Title: rpl-8 (Large ribosomal subunit protein uL2), Caenorhabditis elegans

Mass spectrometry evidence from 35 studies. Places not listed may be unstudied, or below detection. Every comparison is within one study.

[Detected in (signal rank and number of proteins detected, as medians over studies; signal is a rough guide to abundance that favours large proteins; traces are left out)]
adult worm	#29 of 2100 (1 study)
embryo	#29 of 1900 (1 study)
whole body	#47 of 4900 (10 studies, middle half 32 to 100)
gonad	#35 of 2500 (1 study)
whole worm	#31 of 1400 (1 study)
whole organism	#55 of 3800 (7 studies, 24 to 130)
L4 larva	#68 of 3800 (2 studies, 56 to 80)
larva	#70 of 3300 (1 study)
intestine	#60 of 2100 (1 study)
whole animal	#100 of 4700 (4 studies, 30 to 190)
gravid adult	#110 of 3400 (1 study)
young adult	#100 of 3000 (4 studies, 45 to 140)
germline	#57 of 720 (1 study)
dauer larva	#300 of 3100 (1 study)

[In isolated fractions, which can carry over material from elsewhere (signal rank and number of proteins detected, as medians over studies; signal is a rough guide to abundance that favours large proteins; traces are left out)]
L4 larva, mitochondria	#35 of 5900 (1 study)
whole animal, insoluble fraction	#43 of 3900 (1 study)
whole animal, polysomes	#38 of 2900 (1 study)
whole-animal lysate, insoluble fraction	#48 of 2700 (1 study)
larva, soluble fraction	#31 of 790 (1 study)
whole-animal lysate, soluble fraction	#86 of 4000 (1 study)

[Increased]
L3 larvae (exiting dauer) vs dauer larvae, in whole daf-2(e1370) mutant Caenorhabditis elegans larvae: 6.3-fold (n=3)
added Hsp16.2 vs no added chaperone, in insoluble fraction of lysate from non-synchronized hsp-17 deletion Caenorhabditis elegans heated at 37 °C: 3.9-fold (n=4)

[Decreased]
adult day 10 vs adult day 1, in single whole adult Caenorhabditis elegans worms: 2.8-fold (n=10)
adult day 5 vs adult day 1, in single whole adult Caenorhabditis elegans worms: 3.2-fold (n=11)
day 6 vs day 0, wild type, in insoluble protein aggregates from Caenorhabditis elegans: 1.5-fold (n=3)
added Hsp17 vs no added chaperone, in soluble fraction of lysate from non-synchronized hsp-17 deletion Caenorhabditis elegans heated at 37 °C: 1.5-fold (n=4)
day 5 vs day 1 of adulthood, wild type, in whole adult C. elegans worms: 2.3-fold (n=4)
day 15 vs day 1 of adulthood, wild type, in whole adult C. elegans worms: 3.3-fold (n=4)
daf-2(e1370) vs wild type, both at day 15 of adulthood, in whole adult C. elegans worms: 1.8-fold (n=4)
tif-1A RNAi vs control RNAi at adult day 12, in whole adult Caenorhabditis elegans worms fed E. coli HT115: 1.9-fold (n=5)
adult day 12 vs adult day 2, both control RNAi, in whole adult Caenorhabditis elegans worms fed E. coli HT115: 1.9-fold (n=5)

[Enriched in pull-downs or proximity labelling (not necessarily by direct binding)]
UV-crosslinked vs non-crosslinked oligo(dT) capture, wild type, in oligo(dT) pull-downs from young adult wild-type Caenorhabditis elegans worms: 4.4-fold (n=2)